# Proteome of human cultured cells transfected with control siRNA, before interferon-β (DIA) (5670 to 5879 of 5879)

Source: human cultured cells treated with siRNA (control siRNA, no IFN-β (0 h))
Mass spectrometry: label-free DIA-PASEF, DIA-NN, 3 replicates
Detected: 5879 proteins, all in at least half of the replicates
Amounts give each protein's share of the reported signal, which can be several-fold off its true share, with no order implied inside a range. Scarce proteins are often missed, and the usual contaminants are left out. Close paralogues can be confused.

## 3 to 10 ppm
Protein AAR2 homolog (AAR2) [Q9Y312]
Tyrosine-protein kinase ABL1 (ABL1) [P00519]
Beta-centractin (ACTR1B) [P42025]
A-kinase anchor protein 10, mitochondrial (AKAP10) [O43572]
Activating molecule in BECN1-regulated autophagy protein 1 (AMBRA1) [Q9C0C7]
AMP deaminase 2 (AMPD2) [Q01433]
Protein angel homolog 2 (ANGEL2) [Q5VTE6]
Ankyrin-1 (ANK1) [P16157]
Ankyrin repeat and MYND domain-containing protein 2 (ANKMY2) [Q8IV38]
AP-5 complex subunit zeta-1 (AP5Z1) [O43299]
Apoptotic protease-activating factor 1 (APAF1) [O14727]
Rho guanine nucleotide exchange factor 11 (ARHGEF11) [O15085]
Rho guanine nucleotide exchange factor 17 (ARHGEF17) [Q96PE2]
Aryl hydrocarbon receptor nuclear translocator (ARNT) [P27540]
Beta-arrestin-1 (ARRB1) [P49407]
ATPase family AAA domain-containing protein 2 (ATAD2) [Q6PL18]
ATPase family AAA domain-containing protein 5 (ATAD5) [Q96QE3]
Cyclic AMP-dependent transcription factor ATF-2 (ATF2) [P15336]
Cyclic AMP-dependent transcription factor ATF-7 (ATF7) [P17544]
Atlastin-1 (ATL1) [Q8WXF7]
BAG family molecular chaperone regulator 4 (BAG4) [O95429]
B-cell CLL/lymphoma 7 protein family member B (BCL7B) [Q9BQE9]
BRD4-interacting chromatin-remodeling complex-associated protein (BICRA) [Q9NZM4]
Splicing factor Cactin (CACTIN) [Q8WUQ7]
Cystathionine beta-synthase (CBS) [P35520]
Coiled-coil domain-containing protein 134 (CCDC134) [Q9H6E4]
Coiled-coil domain-containing protein 186 (CCDC186) [Q7Z3E2]
G2/mitotic-specific cyclin-B2 (CCNB2) [O95067]
CD82 antigen (CD82) [P27701]
Cell division cycle protein 20 homolog (CDC20) [Q12834]
Cdc42 effector protein 4 (CDC42EP4) [Q9H3Q1]
Cyclin-dependent kinase inhibitor 1B (CDKN1B) [P46527]
Centromere protein U (CENPU) [Q71F23]
Cingulin (CGN) [Q9P2M7]
Cell growth regulator with EF hand domain protein 1 (CGREF1) [Q99674]
Chromatin assembly factor 1 subunit A (CHAF1A) [Q13111]
Cip1-interacting zinc finger protein (CIZ1) [Q9ULV3]
CCR4-NOT transcription complex subunit 11 (CNOT11) [Q9UKZ1]
CCR4-NOT transcription complex subunit 4 (CNOT4) [O95628]
Collagen alpha-2(I) chain (COL1A2) [P08123]
Coronin-1A (CORO1A) [P31146]
Alpha-crystallin B chain (CRYAB) [P02511]
CTD small phosphatase-like protein 2 (CTDSPL2) [Q05D32]
Doublecortin domain-containing protein 2 (DCDC2) [Q9UHG0]
DCN1-like protein 3 (DCUN1D3) [Q8IWE4]
DET1- and DDB1-associated protein 1 (DDA1) [Q9BW61]
Diacylglycerol kinase epsilon (DGKE) [P52429]
Probable ATP-dependent RNA helicase DHX34 (DHX34) [Q14147]
DIS3-like exonuclease 2 (DIS3L2) [Q8IYB7]
2-(3-amino-3-carboxypropyl)histidine synthase subunit 2 (DPH2) [Q9BQC3]
Engulfment and cell motility protein 1 (ELMO1) [Q92556]
Elongator complex protein 2 (ELP2) [Q6IA86]
Ectonucleoside triphosphate diphosphohydrolase 4 (ENTPD4) [Q9Y227]
Nucleoside diphosphate phosphatase ENTPD5 (ENTPD5) [O75356]
Serine/threonine-protein kinase/endoribonuclease IRE1 (ERN1) [O75460]
ERO1-like protein beta (ERO1B) [Q86YB8]
Coagulation factor XIII A chain (F13A1) [P00488]
Proteinase-activated receptor 1 (F2R) [P25116]
Constitutive coactivator of peroxisome proliferator-activated receptor gamma (FAM120B) [Q96EK7]
Protein FAM185A (FAM185A) [Q8N0U4]
Protein FAM219B (FAM219B) [Q5XKK7]
Protein FAM83D (FAM83D) [Q9H4H8]
F-box/LRR-repeat protein 6 (FBXL6) [Q8N531]
F-box only protein 2 (FBXO2) [Q9UK22]
F-box only protein 38 (FBXO38) [Q6PIJ6]
F-box only protein 7 (FBXO7) [Q9Y3I1]
Protein fem-1 homolog B (FEM1B) [Q9UK73]
Filamin-A-interacting protein 1 (FILIP1) [Q7Z7B0]
Non-lysosomal glucosylceramidase (GBA2) [Q9HCG7]
GPALPP motifs-containing protein 1 (GPALPP1) [Q8IXQ4]
GPN-loop GTPase 1 (GPN1) [Q9HCN4]
G protein-regulated inducer of neurite outgrowth 1 (GPRIN1) [Q7Z2K8]
Hyaluronan synthase 3 (HAS3) [O00219]
Probable helicase with zinc finger domain (HELZ) [P42694]
Homocysteine-responsive endoplasmic reticulum-resident ubiquitin-like domain member 1 protein (HERPUD1) [Q15011]
Hepatocyte nuclear factor 1-alpha (HNF1A) [P20823]
Hepatocyte nuclear factor 1-beta (HNF1B) [P35680]
Homer protein homolog 3 (HOMER3) [Q9NSC5]
Little elongation complex subunit 2 (ICE2) [Q659A1]
Interferon-induced helicase C domain-containing protein 1 (IFIH1) [Q9BYX4]
Interleukin-1 receptor accessory protein (IL1RAP) [Q9NPH3]
INO80 complex subunit B (INO80B) [Q9C086]
Interferon regulatory factor 5 (IRF5) [Q13568]
Inositol 1,4,5-trisphosphate-gated calcium channel ITPR1 (ITPR1) [Q14643]
KAT8 regulatory NSL complex subunit 2 (KANSL2) [Q9H9L4]
E3 ubiquitin-protein ligase KCMF1 (KCMF1) [Q9P0J7]
Potassium channel subfamily K member 1 (KCNK1) [O00180]
Putative monooxygenase p33MONOX (KIAA1191) [Q96A73]
Kinesin-like protein KIF20A (KIF20A) [O95235]
Kinetochore-associated protein 1 (KNTC1) [P50748]
G-protein coupled receptor-associated protein LMBRD2 (LMBRD2) [Q68DH5]
Leucine-rich repeat and fibronectin type III domain-containing protein 1 (LRFN1) [Q9P244]
Ligand-dependent nuclear receptor-interacting factor 1 (LRIF1) [Q5T3J3]
Low-density lipoprotein receptor-related protein 6 (LRP6) [O75581]
Leucine-rich repeat-containing protein 1 (LRRC1) [Q9BTT6]
Leucine-rich repeat-containing protein 14 (LRRC14) [Q15048]
Protein LSM14 homolog B (LSM14B) [Q9BX40]
Membrane-associated guanylate kinase, WW and PDZ domain-containing protein 3 (MAGI3) [Q5TCQ9]
Dual specificity mitogen-activated protein kinase kinase 5 (MAP2K5) [Q13163]
Serine/threonine-protein kinase greatwall (MASTL) [Q96GX5]
Mediator of RNA polymerase II transcription subunit 19 (MED19) [A0JLT2]
Mediator of RNA polymerase II transcription subunit 28 (MED28) [Q9H204]
Mediator of RNA polymerase II transcription subunit 6 (MED6) [O75586]
Mediator of RNA polymerase II transcription subunit 8 (MED8) [Q96G25]
Mediator of RNA polymerase II transcription subunit 9 (MED9) [Q9NWA0]
Muskelin (MKLN1) [Q9UL63]
E3 ubiquitin-protein ligase makorin-1 (MKRN1) [Q9UHC7]
Protein AF-10 (MLLT10) [P55197]
Adenylyltransferase and sulfurtransferase MOCS3 (MOCS3) [O95396]
Mitochondrial amidoxime-reducing component 1 (MTARC1) [Q5VT66]
Structure-specific endonuclease subunit MUS81 (MUS81) [Q96NY9]
Matrix-remodeling-associated protein 7 (MXRA7) [P84157]
NEDD4-binding protein 1 (N4BP1) [O75113]
Neurobeachin-like protein 2 (NBEAL2) [Q6ZNJ1]
Serine/threonine-protein kinase Nek4 (NEK4) [P51957]
Neuralized-like protein 4 (NEURL4) [Q96JN8]
Outer dense fiber protein 2 (ODF2) [Q5BJF6]
Osteoclast-stimulating factor 1 (OSTF1) [Q92882]
OTU domain-containing protein 5 (OTUD5) [Q96G74]
ATPase PAAT (PAAT) [Q9H8K7]
Proprotein convertase subtilisin/kexin type 9 (PCSK9) [Q8NBP7]
Peroxisomal biogenesis factor 19 (PEX19) [P40855]
PHD finger protein 21A (PHF21A) [Q96BD5]
PI-PLC X domain-containing protein 3 (PLCXD3) [Q63HM9]
Polyamine-modulated factor 1 (PMF1) [Q6P1K2]
DNA-directed RNA polymerase II subunit RPB4 (POLR2D) [O15514]
Prickle planar cell polarity protein 3 (PRICKLE3) [O43900]
5'-AMP-activated protein kinase subunit beta-2 (PRKAB2) [O43741]
Proline-rich protein 12 (PRR12) [Q9ULL5]
Serine protease 23 (PRSS23) [O95084]
Exopolyphosphatase PRUNE1 (PRUNE1) [Q86TP1]
Protein prune homolog 2 (PRUNE2) [Q8WUY3]
Pyridine nucleotide-disulfide oxidoreductase domain-containing protein 2 (PYROXD2) [Q8N2H3]
Rab11 family-interacting protein 2 (RAB11FIP2) [Q7L804]
Geranylgeranyl transferase type-2 subunit beta (RABGGTB) [P53611]
DNA repair protein RAD51 homolog 4 (RAD51D) [O75771]
Ras GTPase-activating protein 1 (RASA1) [P20936]
Retinoblastoma-like protein 2 (RBL2) [Q08999]
RalBP1-associated Eps domain-containing protein 1 (REPS1) [Q96D71]
Raftlin (RFTN1) [Q14699]
DNA-binding protein RFX5 (RFX5) [P48382]
Regulator of G-protein signaling 10 (RGS10) [O43665]
Serine/threonine-protein kinase RIO2 (RIOK2) [Q9BVS4]
Zinc finger protein Rlf (RLF) [Q13129]
E3 ubiquitin-protein ligase RNF130 (RNF130) [Q86XS8]
Putative RNA polymerase II subunit B1 CTD phosphatase RPAP2 (RPAP2) [Q8IXW5]
Rotatin (RTTN) [Q86VV8]
RUN and FYVE domain-containing protein 2 (RUFY2) [Q8WXA3]
Protein S100-A14 (S100A14) [Q9HCY8]
Protein S100-A8 (S100A8) [P05109]
S100P-binding protein (S100PBP) [Q96BU1]
Sterile alpha motif domain-containing protein 9 (SAMD9) [Q5K651]
Protein transport protein Sec24D (SEC24D) [O94855]
SH3 and PX domain-containing protein 2A (SH3PXD2A) [Q5TCZ1]
E3 ubiquitin-protein ligase SH3RF1 (SH3RF1) [Q7Z6J0]
Signal-induced proliferation-associated 1-like protein 1 (SIPA1L1) [O43166]
Monocarboxylate transporter 2 (SLC16A7) [O60669]
Sodium-dependent phosphate transporter 2 (SLC20A2) [Q08357]
Equilibrative nucleoside transporter 2 (SLC29A2) [Q14542]
Serine/threonine-protein kinase SMG1 (SMG1) [Q96Q15]
Small integral membrane protein 13 (SMIM13) [P0DJ93]
Sphingomyelin phosphodiesterase 2 (SMPD2) [O60906]
Snurportin-1 (SNUPN) [O95149]
Transcription factor Sp2 (SP2) [Q02086]
Transcription factor Sp3 (SP3) [Q02447]
Spastin (SPAST) [Q9UBP0]
Sterol regulatory element-binding protein 2 (SREBF2) [Q12772]
Single-stranded DNA-binding protein 4 (SSBP4) [Q9BWG4]
StAR-related lipid transfer protein 3 (STARD3) [Q14849]
SUN domain-containing ossification factor (SUCO) [Q9UBS9]
Sin3 histone deacetylase corepressor complex component SDS3 (SUDS3) [Q9H7L9]
Sushi domain-containing protein 2 (SUSD2) [Q9UGT4]
TGF-beta-activated kinase 1 and MAP3K7-binding protein 2 (TAB2) [Q9NYJ8]
Protein TANC1 (TANC1) [Q9C0D5]
Transcription factor 12 (TCF12) [Q99081]
Tudor domain-containing protein 3 (TDRD3) [Q9H7E2]
TCF3 fusion partner (TFPT) [P0C1Z6]
Trimethylguanosine synthase (TGS1) [Q96RS0]
Thymocyte nuclear protein 1 (THYN1) [Q9P016]
Serine/threonine-protein kinase tousled-like 1 (TLK1) [Q9UKI8]
Trimeric intracellular cation channel type B (TMEM38B) [Q9NVV0]
BTB/POZ domain-containing adapter for CUL3-mediated RhoA degradation protein 2 (TNFAIP1) [Q13829]
Tonsoku-like protein (TONSL) [Q96HA7]
E3 ubiquitin-protein ligase TRIM41 (TRIM41) [Q8WV44]
Thioredoxin, mitochondrial (TXN2) [Q99757]
Ubiquitin-conjugating enzyme E2 E2 (UBE2E2) [Q96LR5]
Ubiquitin-conjugating enzyme E2 T (UBE2T) [Q9NPD8]
UBX domain-containing protein 8 (UBXN8) [O00124]
Serine/threonine-protein kinase VRK2 (VRK2) [Q86Y07]
WD repeat-containing protein 35 (WDR35) [Q9P2L0]
WAS/WASL-interacting protein family member 1 (WIPF1) [O43516]
Zinc finger and BTB domain-containing protein 21 (ZBTB21) [Q9ULJ3]
Zinc finger CCHC domain-containing protein 3 (ZCCHC3) [Q9NUD5]
Zinc finger homeobox protein 3 (ZFHX3) [Q15911]
Zinc finger TRAF-type-containing protein 1 (ZFTRAF1) [P0DTL6]
Zinc finger protein 385A (ZNF385A) [Q96PM9]
Zinc finger protein 462 (ZNF462) [Q96JM2]

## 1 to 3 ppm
Angiomotin-like protein 2 (AMOTL2) [Q9Y2J4]
Gap junction gamma-1 protein (GJC1) [P36383]
G protein-regulated inducer of neurite outgrowth 3 (GPRIN3) [Q6ZVF9]
Potassium/sodium hyperpolarization-activated cyclic nucleotide-gated channel 1 (HCN1) [O60741]
Insulin receptor (INSR) [P06213]
Uncharacterized protein KIAA0930 (KIAA0930) [Q6ICG6]
Kinesin-like protein KIF15 (KIF15) [Q9NS87]
Transcription factor MafK (MAFK) [O60675]
Neuron navigator 1 (NAV1) [Q8NEY1]
Nuclear transcription factor Y subunit alpha (NFYA) [P23511]
Protein phosphatase 1 regulatory subunit 21 (PPP1R21) [Q6ZMI0]
Ras-related protein Rab-28 (RAB28) [P51157]
Telomerase-binding protein EST1A (SMG6) [Q86US8]